Title: Saccharomyces cerevisiae SLM5 – Asparagine--tRNA ligase, mitochondrial [P25345]

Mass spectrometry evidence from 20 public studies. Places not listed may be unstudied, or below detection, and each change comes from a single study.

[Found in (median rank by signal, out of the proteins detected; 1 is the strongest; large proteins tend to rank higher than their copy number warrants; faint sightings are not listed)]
cultured cells — no. 2200 of 3900 (13 studies, middle half 2100 to 2400)

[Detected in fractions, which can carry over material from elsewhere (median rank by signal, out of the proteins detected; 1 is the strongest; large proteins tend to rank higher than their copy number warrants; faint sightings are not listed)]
cultured cells, mitochondria — no. 530 of 2100 (4 studies, 280 to 1100)

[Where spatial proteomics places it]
mitochondrion — yeast cells

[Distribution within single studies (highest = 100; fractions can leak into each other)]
fractions of cultured cells: 3,000 g pellet 100, 1,000 g pellet 74, 78,000 g pellet 32, 6,000 g pellet 23, down to 24,000 g pellet 3

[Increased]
tunicamycin (4 h) vs untreated [wild-type Saccharomyces cerevisiae cells grown in SCD medium]: 2.6× (n=4)
rpn4 deletion vs wild type, both untreated [wild-type Saccharomyces cerevisiae cells grown in SCD medium]: 2× (n=4)
tunicamycin (4 h) vs untreated, in rpn4 deletion cells [wild-type Saccharomyces cerevisiae cells grown in SCD medium]: 1.7× (n=4)
2 ug/ml tunicamycin (3 h) vs untreated [whole-cell homogenate of Saccharomyces cerevisiae (strain SSY122) cells grown in SCD medium]: quantified only in tunicamycin (n=3)

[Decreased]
2 h recovery vs YPE growth, wild type [Saccharomyces cerevisiae cells]: 1.6× (n=3)
desiccated and rehydrated soluble fraction vs total lysate [clarified lysate of Saccharomyces cerevisiae BY4742 cells from log-phase culture]: 1.6× (n=3)
strain YSy764 vs wild-type BY4741, both in SCG medium [Saccharomyces cerevisiae cells]: 1.5× (n=3)